SRI (Sorcin), Chlorocebus sabaeus [A0A0D9RJ41]

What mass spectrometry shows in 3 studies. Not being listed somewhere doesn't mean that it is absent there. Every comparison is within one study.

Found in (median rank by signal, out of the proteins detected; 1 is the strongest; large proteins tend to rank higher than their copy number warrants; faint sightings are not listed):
COS-7 cells: no. 1100 of 7900 (1 study)
Vero E6 cells: no. 2200 of 5100 (2 studies, 1200 to 3300)
Vero E6 cells (Chlorocebus sabaeus with Severe acute respiratory syndrome coronavirus 2): no. 2400 of 5200 (2 studies, 1900 to 3000)